**tig (Trigger factor), Pseudomonas aeruginosa**

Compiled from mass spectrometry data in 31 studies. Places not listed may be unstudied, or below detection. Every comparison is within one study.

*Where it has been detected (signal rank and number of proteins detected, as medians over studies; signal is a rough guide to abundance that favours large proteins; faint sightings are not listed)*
- cultured cells (Pseudomonas aeruginosa with Pseudomonas phage WCHPA-P1) — rank 34 of 3400 (1 study)
- cultured cells (Pseudomonas aeruginosa with Pseudomonas phage phiKZ) — rank 50 of 3000 (2 studies, 34 to 65)
- intracellular in epithelial cells (Pseudomonas aeruginosa with Homo sapiens) — rank 74 of 4200 (1 study)
- cultured cells — rank 59 of 2400 (23 studies, middle half 32 to 110)
- pellicle biofilm — rank 1100 of 1800 (1 study)

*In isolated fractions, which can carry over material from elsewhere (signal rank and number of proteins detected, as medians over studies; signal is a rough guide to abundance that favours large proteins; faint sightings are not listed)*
- cultured cells, cell surface — rank 18 of 930 (1 study)
- cultured cells, soluble fraction — rank 62 of 2200 (1 study)
- cultured cells, membranes — rank 89 of 3600 (1 study)
- cultured cells, polyphosphate granule-enriched pellet — rank 83 of 720 (1 study)
- cultured cells, extracellular vesicles — rank 150 of 1800 (1 study)

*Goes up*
- oxaborole-resistant mutant 10 vs wild type [Pseudomonas aeruginosa cultured in LB medium to early stationary phase]: 1.5× (n=4)
- oxaborole-resistant mutant 11 vs wild type [Pseudomonas aeruginosa cultured in LB medium to early stationary phase]: 1.5× (n=4)
- nutrient-replete growth vs 48 h nitrogen starvation [Pseudomonas aeruginosa UCBPP-PA14 cells in MOPS minimal medium]: 8.9× (n=4)

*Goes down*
- 6 h vs 1 h of growth [Pseudomonas aeruginosa PA14 liquid cultures]: 1.5× (n=4)
- 10 h vs 1 h of growth [Pseudomonas aeruginosa PA14 liquid cultures]: 1.7× (n=4)

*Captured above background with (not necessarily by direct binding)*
- CyC32yne probe pull-down vs DMSO control pull-down [total lysate of Pseudomonas aeruginosa PAO1]: 8.7× (n=3)
- 20 µM D3 probe enrichment vs DMSO [streptavidin enrichments of D3 probe-labelled proteins from Pseudomonas aeruginosa PAO1 cells]: 2.6× (n=4)
- 50 µM D3 probe enrichment vs DMSO [streptavidin enrichments of D3 probe-labelled proteins from Pseudomonas aeruginosa PAO1 cells]: 2.7× (n=4)
- 100 µM D3 probe enrichment vs DMSO [streptavidin enrichments of D3 probe-labelled proteins from Pseudomonas aeruginosa PAO1 cells]: 3.1× (n=4)
- 10 µM D3 probe enrichment vs DMSO [streptavidin enrichments of D3 probe-labelled proteins from Pseudomonas aeruginosa PAO1 cells]: 2.1× (n=4)